TFG (Trafficking from ER to golgi regulator) in Sus scrofa

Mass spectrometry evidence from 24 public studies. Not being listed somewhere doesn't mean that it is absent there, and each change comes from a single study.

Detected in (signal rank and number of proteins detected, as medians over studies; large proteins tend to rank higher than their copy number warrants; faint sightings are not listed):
lung | rank 500 of 4600 (1 study)
pancreas | rank 620 of 6500 (2 studies, 430 to 800)
longissimus dorsi muscle | rank 550 of 5100 (1 study)
pancreatic ductal organoids | rank 820 of 8300 (1 study)
endometrium | rank 730 of 5100 (1 study)
liver | rank 640 of 3700 (2 studies, 380 to 890)
lung | rank 780 of 4200 (2 studies, 680 to 890)
lung lower lobe | rank 850 of 3200 (1 study)
cerebral cortex | rank 1000 of 4600 (1 study)
airway leukocytes | rank 780 of 2400 (1 study)
IPEC-J2 cells | rank 720 of 2000 (1 study)
distal colon | rank 910 of 3200 (1 study)
kidney | rank 930 of 3300 (1 study)
lung upper lobe | rank 870 of 2900 (1 study)
duodenum | rank 960 of 3500 (1 study)
anterior pituitary cells | rank 1400 of 6400 (1 study)
granulosa cells | rank 960 of 3100 (1 study)
heart left ventricle | rank 1100 of 3500 (1 study)
jejunum | rank 660 of 1300 (1 study)
jejunum (Sus scrofa domesticus with Porcine epidemic diarrhea virus) | rank 650 of 1300 (1 study)
skeletal muscle | rank 1000 of 3000 (1 study)
IPEC-J2 cells (Sus scrofa with Salmonella enterica) | rank 890 of 2100 (1 study)
left atrium | rank 1500 of 5200 (1 study)
breast | rank 990 of 2200 (1 study)
caudate nucleus | rank 1600 of 5100 (1 study)
right atrium | rank 1700 of 5200 (1 study)
stomach pylorus | rank 1300 of 3000 (1 study)
jejunum | rank 1400 of 3500 (1 study)
left ventricle | rank 1800 of 5000 (1 study)
stomach fundus | rank 1300 of 2400 (1 study)
right ventricle | rank 1900 of 5000 (1 study)
cecum | rank 1700 of 3500 (1 study)
artery | rank 1400 of 2100 (1 study)
heart | rank 1500 of 2400 (1 study)

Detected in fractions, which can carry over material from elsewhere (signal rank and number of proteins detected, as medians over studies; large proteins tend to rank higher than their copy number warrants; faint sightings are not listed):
artery, decellularized extracellular matrix | rank 620 of 2400 (1 study)
gastric parietal cells, tubulovesicles | rank 620 of 2400 (1 study)